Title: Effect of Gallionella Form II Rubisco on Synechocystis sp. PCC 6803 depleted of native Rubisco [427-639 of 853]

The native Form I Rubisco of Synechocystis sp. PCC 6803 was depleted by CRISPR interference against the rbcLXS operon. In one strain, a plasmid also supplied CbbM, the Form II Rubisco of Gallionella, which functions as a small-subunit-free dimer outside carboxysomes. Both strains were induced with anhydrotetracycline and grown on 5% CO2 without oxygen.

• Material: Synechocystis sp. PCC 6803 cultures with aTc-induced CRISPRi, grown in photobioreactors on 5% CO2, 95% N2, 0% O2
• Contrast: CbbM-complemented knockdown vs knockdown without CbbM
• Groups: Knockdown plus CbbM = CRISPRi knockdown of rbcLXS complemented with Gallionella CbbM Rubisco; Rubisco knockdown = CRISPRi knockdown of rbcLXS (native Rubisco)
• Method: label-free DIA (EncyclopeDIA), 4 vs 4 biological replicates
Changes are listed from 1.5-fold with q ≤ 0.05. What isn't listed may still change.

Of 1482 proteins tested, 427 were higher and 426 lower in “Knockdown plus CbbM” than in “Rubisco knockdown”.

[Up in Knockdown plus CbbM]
• purA, Adenylosuccinate synthetase | 2.5-fold, 4/4 agree, q=0.0002
• slr0468, Slr0468 protein | 2.5-fold, 4/4 agree, q=0.0004
• psb34, Photosystem II assembly protein Psb34 | 2.5-fold, 4/4 agree, q=0.009
• carB, Carbamoyl phosphate synthase large chain | 2.5-fold, 4/4 agree, q=0.0007
• sll0602, Sll0602 protein | 2.5-fold, 4/4 agree, q=0.05
• psbD, Photosystem II D2 protein | 2.5-fold, 4/4 agree, q=8e-05
• sll5080, Non-heme chloroperoxidase | 2.5-fold, 4/4 agree, q=0.0009
• glgA1, Glycogen synthase 1 | 2.5-fold, 4/4 agree, q=0.0006
• asnS, Asparagine--tRNA ligase | 2.5-fold, 4/4 agree, q=0.0002
• slr1208, Short-chain alcohol dehydrogenase family | 2.4-fold, 4/4 agree, q=0.004
• sll1173, Sll1173 protein | 2.4-fold, 4/4 agree, q=0.005
• ndhA, NAD(P)H-quinone oxidoreductase subunit 1 | 2.4-fold, 4/4 agree, q=0.0002
• futA2, Iron uptake protein A2 | 2.4-fold, 4/4 agree, q=0.0009
• trpB, Tryptophan synthase beta chain | 2.4-fold, 4/4 agree, q=0.0003
• xthA, Exodeoxyribonuclease III | 2.4-fold, 4/4 agree, q=0.001
• ileS, Isoleucine--tRNA ligase | 2.4-fold, 4/4 agree, q=0.0001
• slr0453, Probable phosphoketolase | 2.4-fold, 4/4 agree, q=0.001
• sll1461, Sll1461 protein | 2.4-fold, 4/4 agree, q=0.005
• slr5023, Slr5023 protein | 2.4-fold, 4/4 agree, q=0.03
• rpsP, Small ribosomal subunit protein bS16 | 2.4-fold, 4/4 agree, q=0.0004
• drgA, Protein DrgA | 2.4-fold, 4/4 agree, q=0.0003
• ispG, 4-hydroxy-3-methylbut-2-en-1-yl diphosphate synthase (ferredoxin) | 2.4-fold, 4/4 agree, q=0.0007
• slr6095, site-specific DNA-methyltransferase (adenine-specific) | 2.4-fold, 4/4 agree, q=0.05
• slr0076, Iron-sulfur cluster assembly SufBD family protein slr0076 | 2.4-fold, 4/4 agree, q=0.05
• ymxG, Processing protease | 2.4-fold, 4/4 agree, q=0.002
• sll1537, Sll1537 protein | 2.3-fold, 4/4 agree, q=0.002
• slr1098, Slr1098 protein | 2.3-fold, 4/4 agree, q=0.0005
• pyrF, Orotidine 5'-phosphate decarboxylase | 2.3-fold, 4/4 agree, q=0.04
• murA, UDP-N-acetylglucosamine 1-carboxyvinyltransferase | 2.3-fold, 4/4 agree, q=0.002
• rpmB, Large ribosomal subunit protein bL28 | 2.3-fold, 4/4 agree, q=0.007
• slr1395, Slr1395 protein | 2.3-fold, 4/4 agree, q=0.007
• sll0702, Sll0702 protein | 2.3-fold, 4/4 agree, q=0.02
• glcD, Glycolate oxidase subunit GlcD | 2.3-fold, 4/4 agree, q=0.004
• sll0872, Sll0872 protein | 2.3-fold, 4/4 agree, q=0.005
• dapL, LL-diaminopimelate aminotransferase | 2.3-fold, 4/4 agree, q=0.0001
• katG, Catalase-peroxidase | 2.3-fold, 4/4 agree, q=0.0005
• asd, Aspartate-semialdehyde dehydrogenase | 2.3-fold, 4/4 agree, q=0.0001
• frp, Fluorescence recovery protein | 2.3-fold, 4/4 agree, q=0.004
• gltS, Ferredoxin-dependent glutamate synthase 2 | 2.3-fold, 4/4 agree, q=0.0002
• pdhA, Pyruvate dehydrogenase E1 component subunit alpha | 2.3-fold, 4/4 agree, q=0.0001
• psaA, Photosystem I P700 chlorophyll a apoprotein A1 | 2.3-fold, 4/4 agree, q=0.0002
• rplC, Large ribosomal subunit protein uL3 | 2.3-fold, 4/4 agree, q=0.002
• btpA, Photosystem I biogenesis protein BtpA | 2.3-fold, 4/4 agree, q=0.0005
• bvdR, Biliverdin reductase | 2.3-fold, 4/4 agree, q=0.0001
• rpsJ, Small ribosomal subunit protein uS10 | 2.2-fold, 4/4 agree, q=0.002
• rpsE, Small ribosomal subunit protein uS5 | 2.2-fold, 4/4 agree, q=0.002
• slr1513, Membrane-associated protein slr1513 | 2.2-fold, 4/4 agree, q=0.003
• ccmP, Carboxysome shell protein CcmP | 2.2-fold, 4/4 agree, q=0.04
• rps1A, Small ribosomal subunit protein bS1A | 2.2-fold, 4/4 agree, q=0.0002
• cpcC1, Phycobilisome 32.1 kDa linker polypeptide, phycocyanin-associated, rod 1 | 2.2-fold, 4/4 agree, q=0.0009
• slr0600, Slr0600 protein | 2.2-fold, 4/4 agree, q=0.0008
• slr1540, UDP-glucose 4-epimerase | 2.2-fold, 4/4 agree, q=0.0001
• slr1855, Slr1855 protein | 2.2-fold, 4/4 agree, q=0.002
• argG, Argininosuccinate synthase | 2.2-fold, 4/4 agree, q=0.005
• rplQ, Large ribosomal subunit protein bL17 | 2.2-fold, 4/4 agree, q=0.001
• ssr1480, RNA-binding protein | 2.2-fold, 4/4 agree, q=0.001
• slr0782, L-amino acid dehydrogenase | 2.2-fold, 4/4 agree, q=0.0007
• glgA2, Probable glycogen synthase 2 | 2.2-fold, 4/4 agree, q=0.0006
• sll1371, Catabolite gene activator protein | 2.2-fold, 4/4 agree, q=0.0006
• slr0907, Slr0907 protein | 2.2-fold, 4/4 agree, q=0.001
• dtd3, D-aminoacyl-tRNA deacylase | 2.2-fold, 4/4 agree, q=0.0006
• slr0361, Uncharacterized RNA pseudouridine synthase slr0361 | 2.2-fold, 4/4 agree, q=0.0003
• llaI.2, LlaI.2 protein | 2.2-fold, 4/4 agree, q=0.001
• hlyB, HlyB family | 2.2-fold, 4/4 agree, q=0.004
• deoC, Deoxyribose-phosphate aldolase | 2.2-fold, 4/4 agree, q=0.002
• petH, Ferredoxin--NADP reductase | 2.2-fold, 4/4 agree, q=0.001
• glyA, Serine hydroxymethyltransferase | 2.2-fold, 4/4 agree, q=0.0001
• sll0335, Uncharacterized protein sll0335 | 2.1-fold, 4/4 agree, q=0.005
• dxr, 1-deoxy-D-xylulose 5-phosphate reductoisomerase | 2.1-fold, 4/4 agree, q=0.0001
• ssr2201, Ssr2201 protein | 2.1-fold, 4/4 agree, q=0.005
• thrS, Threonine--tRNA ligase | 2.1-fold, 4/4 agree, q=0.0001
• sll1559, Soluble hydrogenase 42 kD subunit | 2.1-fold, 4/4 agree, q=0.001
• leuB, 3-isopropylmalate dehydrogenase | 2.1-fold, 4/4 agree, q=0.001
• slr0619, Slr0619 protein | 2.1-fold, 4/4 agree, q=0.003
• rplE, Large ribosomal subunit protein uL5 | 2.1-fold, 4/4 agree, q=0.0009
• sfsA, Sugar fermentation stimulation protein homolog | 2.1-fold, 4/4 agree, q=0.005
• sll6036, ParA family chromosome partitioning protein | 2.1-fold, 4/4 agree, q=0.003
• ilvC, Ketol-acid reductoisomerase (NADP(+)) | 2.1-fold, 4/4 agree, q=0.0006
• sll1306, Sll1306 protein | 2.1-fold, 4/4 agree, q=0.0009
• pntB, NAD(P) transhydrogenase subunit beta | 2.1-fold, 4/4 agree, q=0.03
• slr0093, DnAJ-like protein slr0093 | 2.1-fold, 4/4 agree, q=0.006
• ndk, Nucleoside diphosphate kinase | 2.1-fold, 4/4 agree, q=0.003
• murE, UDP-N-acetylmuramoyl-L-alanyl-D-glutamate--2,6-diaminopimelate ligase | 2.1-fold, 4/4 agree, q=0.0004
• mnmA, tRNA-specific 2-thiouridylase MnmA | 2.1-fold, 4/4 agree, q=0.04
• me, Malic enzyme | 2-fold, 4/4 agree, q=0.001
• lpxA, Acyl-[acyl-carrier-protein]--UDP-N-acetylglucosamine O-acyltransferase | 2-fold, 4/4 agree, q=0.0005
• pnp, Polyribonucleotide nucleotidyltransferase | 2-fold, 4/4 agree, q=0.0004
• slr1541, Slr1541 protein | 2-fold, 4/4 agree, q=0.005
• sll1054, Sll1054 protein | 2-fold, 4/4 agree, q=0.01
• chlI, Magnesium-chelatase subunit ChlI | 2-fold, 4/4 agree, q=0.0006
• hisG, ATP phosphoribosyltransferase | 2-fold, 4/4 agree, q=0.01
• sll1036, Sll1036 protein | 2-fold, 4/4 agree, q=0.007
• sll1913, Sll1913 protein | 2-fold, 4/4 agree, q=0.002
• rpsO, Small ribosomal subunit protein uS15 | 2-fold, 4/4 agree, q=0.003
• valS, Valine--tRNA ligase | 2-fold, 4/4 agree, q=0.0007
• fraH, Heterocyst to vegetative cell connection protein | 2-fold, 4/4 agree, q=0.02
• cphA, Cyanophycin synthetase | 2-fold, 4/4 agree, q=0.0003
• ssr2047, Ssr2047 protein | 2-fold, 4/4 agree, q=0.001
• rpsU, Small ribosomal subunit protein bS21 | 2-fold, 4/4 agree, q=0.01
• sll1188, Sll1188 protein | 2-fold, 4/4 agree, q=0.003
• slr0689, Slr0689 protein | 2-fold, 4/4 agree, q=0.003
• petA, Cytochrome f | 2-fold, 4/4 agree, q=0.002
• sll1220, Potential NAD-reducing hydrogenase subunit | 2-fold, 4/4 agree, q=0.03
• glgB, 1,4-alpha-glucan branching enzyme GlgB | 2-fold, 4/4 agree, q=0.0009
• rnz, Ribonuclease Z | 2-fold, 4/4 agree, q=0.001
• srrA, SrrA | 1.9-fold, 4/4 agree, q=0.002

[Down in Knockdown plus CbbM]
• atpF, ATP synthase subunit b | 2.5-fold, 4/4 agree, q=0.01
• slr1363, Slr1363 protein | 2.5-fold, 4/4 agree, q=0.001
• slr2011, Slr2011 protein | 2.5-fold, 4/4 agree, q=0.004
• slr0013, Slr0013 protein | 2.5-fold, 4/4 agree, q=0.0008
• pilJ, PilJ protein | 2.5-fold, 4/4 agree, q=0.0003
• slr0374, Uncharacterized AAA domain-containing protein ycf46 | 2.5-fold, 4/4 agree, q=0.0005
• sll0596, Sll0596 protein | 2.5-fold, 4/4 agree, q=0.0008
• sll1291, PatA subfamily | 2.4-fold, 3/3 agree, q=0.03
• slr0841, Slr0841 protein | 2.4-fold, 4/4 agree, q=0.0004
• slr0338, Slr0338 protein | 2.4-fold, 4/4 agree, q=0.006
• ureA, Urease subunit gamma | 2.4-fold, 4/4 agree, q=0.0006
• tal, Transaldolase | 2.4-fold, 4/4 agree, q=0.0001
• cbbS, Ribulose bisphosphate carboxylase small subunit | 2.4-fold, 4/4 agree, q=0.0002
• slr0039, Uncharacterized protein slr0039 | 2.4-fold, 4/4 agree, q=0.0002
• sll1757, Sll1757 protein | 2.4-fold, 4/4 agree, q=0.0006
• hhoA, Putative serine protease HhoA | 2.4-fold, 4/4 agree, q=0.0002
• ssl6023, Ssl6023 protein | 2.4-fold, 4/4 agree, q=0.0004
• gyrB, DNA gyrase subunit B | 2.4-fold, 4/4 agree, q=0.0001
• morR, MorR protein | 2.4-fold, 4/4 agree, q=0.001
• ssr3402, Uncharacterized protein ssr3402 | 2.4-fold, 4/4 agree, q=0.006
• sll0216, Sll0216 protein | 2.4-fold, 4/4 agree, q=0.003
• psb27, Photosystem II lipoprotein Psb27 | 2.4-fold, 4/4 agree, q=0.0006
• dnaJ1, Chaperone protein DnaJ 1 | 2.3-fold, 4/4 agree, q=0.0006
• pilT, Twitching mobility protein | 2.3-fold, 4/4 agree, q=0.0005
• slr0006, L-threonylcarbamoyladenylate synthase | 2.3-fold, 4/4 agree, q=0.002
• sll0563, Sll0563 protein | 2.3-fold, 4/4 agree, q=0.002
• slr0254, Slr0254 protein | 2.3-fold, 4/4 agree, q=0.03
• atpC, ATP synthase epsilon chain | 2.3-fold, 4/4 agree, q=0.001
• murF, UDP-N-acetylmuramoyl-tripeptide--D-alanyl-D-alanine ligase | 2.3-fold, 4/4 agree, q=0.0001
• sll1620, Sll1620 protein | 2.3-fold, 4/4 agree, q=0.002
• sll0103, Uncharacterized protein sll0103 | 2.3-fold, 4/4 agree, q=0.0004
• minD, Septum site-determining protein MinD | 2.3-fold, 4/4 agree, q=0.0004
• kaiB3, Circadian clock protein KaiB3 | 2.3-fold, 4/4 agree, q=0.0005
• ssl0483, Ssl0483 protein | 2.3-fold, 4/4 agree, q=0.01
• sll0185, Sll0185 protein | 2.3-fold, 4/4 agree, q=0.004
• slr1042, CheY subfamily | 2.3-fold, 4/4 agree, q=0.003
• slr0209, Slr0209 protein | 2.3-fold, 4/4 agree, q=0.007
• lytR, Membrane bound protein LytR | 2.3-fold, 4/4 agree, q=0.05
• slr0362, Slr0362 protein | 2.3-fold, 4/4 agree, q=0.002
• sll0227, Probable peptidyl-prolyl cis-trans isomerase sll0227 | 2.3-fold, 4/4 agree, q=0.01
• rfbJ, RfbJ protein | 2.3-fold, 4/4 agree, q=0.03
• slr1533, Slr1533 protein | 2.3-fold, 4/4 agree, q=0.009
• sll1911, Sll1911 protein | 2.3-fold, 4/4 agree, q=0.002
• slr2071, Slr2071 protein | 2.3-fold, 4/4 agree, q=0.003
• sll0752, Sll0752 protein | 2.3-fold, 4/4 agree, q=0.009
• slr1261, Uncharacterized protein slr1261 | 2.3-fold, 4/4 agree, q=0.0005
• slr0442, Slr0442 protein | 2.3-fold, 4/4 agree, q=0.002
• sll1628, Sll1628 protein | 2.3-fold, 4/4 agree, q=0.01
• sll0274, Sll0274 protein | 2.2-fold, 4/4 agree, q=0.0006
• slr1034, Thylakoid-associated single-stranded DNA-binding protein slr1034 | 2.2-fold, 4/4 agree, q=0.001
• slr0552, Slr0552 protein | 2.2-fold, 4/4 agree, q=0.0004
• sll1390, Sll1390 protein | 2.2-fold, 4/4 agree, q=0.001
• sll0108, Putative ammonium transporter sll0108 | 2.2-fold, 4/4 agree, q=0.04
• slr0418, Slr0418 protein | 2.2-fold, 4/4 agree, q=0.02
• slr1223, Epimerase family protein slr1223 | 2.2-fold, 4/4 agree, q=0.0002
• psbQ, CyanoQ | 2.2-fold, 4/4 agree, q=0.006
• ssr2857, Ssr2857 protein | 2.2-fold, 4/4 agree, q=0.02
• slr1103, Slr1103 protein | 2.2-fold, 4/4 agree, q=0.0005
• sll5033, Sll5033 protein | 2.2-fold, 4/4 agree, q=0.003
• recA, Protein RecA | 2.2-fold, 4/4 agree, q=0.0004
• slr0948, Slr0948 protein | 2.2-fold, 4/4 agree, q=0.0006
• slr1397, Slr1397 protein | 2.2-fold, 4/4 agree, q=0.02
• sll0518, Sll0518 protein | 2.2-fold, 4/4 agree, q=0.0004
• sll1835, Sll1835 protein | 2.2-fold, 4/4 agree, q=0.007
• mrgA, Protein MrgA | 2.1-fold, 4/4 agree, q=0.002
• sll1783, Uncharacterized protein sll1783 | 2.1-fold, 4/4 agree, q=0.002
• sll1884, Sll1884 protein | 2.1-fold, 4/4 agree, q=0.02
• sll0188, Sll0188 protein | 2.1-fold, 4/4 agree, q=0.003
• lig, DNA ligase | 2.1-fold, 4/4 agree, q=0.002
• slr0575, Thylakoid membrane protein slr0575 | 2.1-fold, 4/4 agree, q=0.001
• slr1150, Slr1150 protein | 2.1-fold, 4/4 agree, q=0.001
• ftsY, Signal recognition particle receptor FtsY | 2.1-fold, 4/4 agree, q=0.03
• ccmK3, Carboxysome shell protein CcmK3 | 2.1-fold, 4/4 agree, q=0.003
• slr0455, Slr0455 protein | 2.1-fold, 4/4 agree, q=0.004
• slr1143, Slr1143 protein | 2.1-fold, 4/4 agree, q=0.02
• trpD, Anthranilate phosphoribosyltransferase | 2.1-fold, 4/4 agree, q=0.006
• slr1043, Slr1043 protein | 2.1-fold, 4/4 agree, q=0.001
• sll0224, Sll0224 protein | 2.1-fold, 4/4 agree, q=0.0007
• fabG, 3-oxoacyl-[acyl-carrier-protein] reductase | 2.1-fold, 4/4 agree, q=0.0008
• epsB, Exopolysaccharide export protein | 2.1-fold, 4/4 agree, q=0.0008
• rpsQ, Small ribosomal subunit protein uS17 | 2.1-fold, 4/4 agree, q=0.009
• slr0326, Slr0326 protein | 2.1-fold, 4/4 agree, q=0.004
• gumB, GumB protein | 2.1-fold, 4/4 agree, q=0.0002
• slr0765, Slr0765 protein | 2.1-fold, 4/4 agree, q=0.01
• infC, Translation initiation factor IF-3 | 2.1-fold, 4/4 agree, q=0.004
• sll1118, UPF0145 protein sll118 | 2.1-fold, 4/4 agree, q=0.01
• slr0416, Slr0416 protein | 2-fold, 4/4 agree, q=0.002
• sll0064, Sll0064 protein | 2-fold, 4/4 agree, q=0.0004
• ssl1533, Ssl1533 protein | 2-fold, 4/4 agree, q=0.005
• prc, Carboxyl-terminal-processing protease | 2-fold, 4/4 agree, q=0.0007
• pilM, Membrane protein | 2-fold, 4/4 agree, q=0.0007
• psaE, Photosystem I reaction center subunit IV | 2-fold, 4/4 agree, q=0.002
• sll0858, Sll0858 protein | 2-fold, 4/4 agree, q=0.01
• slr0637, Slr0637 protein | 2-fold, 4/4 agree, q=0.02
• sll1771, Sll1771 protein | 2-fold, 4/4 agree, q=0.02
• pgm, Phosphoglucomutase | 2-fold, 4/4 agree, q=0.0006
• slr1066, Slr1066 protein | 2-fold, 4/4 agree, q=0.004
• slr1139, Thioredoxin-like protein slr1139 | 2-fold, 4/4 agree, q=0.0001
• ssl0511, Ssl0511 protein | 2-fold, 4/4 agree, q=0.001
• psaC, Photosystem I iron-sulfur center | 2-fold, 4/4 agree, q=0.005
• sll0606, Sll0606 protein | 2-fold, 4/4 agree, q=0.003
• ponA, Penicillin-binding protein 1A | 2-fold, 4/4 agree, q=0.04
• rre1, Response regulator Rre1 | 2-fold, 4/4 agree, q=0.001
• slr0645, Slr0645 protein | 2-fold, 4/4 agree, q=0.0004
• slr1198, Rehydrin | 2-fold, 4/4 agree, q=0.0005
• slr0740, Slr0740 protein | 2-fold, 4/4 agree, q=0.004
• slr1205, Ferredoxin component | 1.9-fold, 4/4 agree, q=0.0004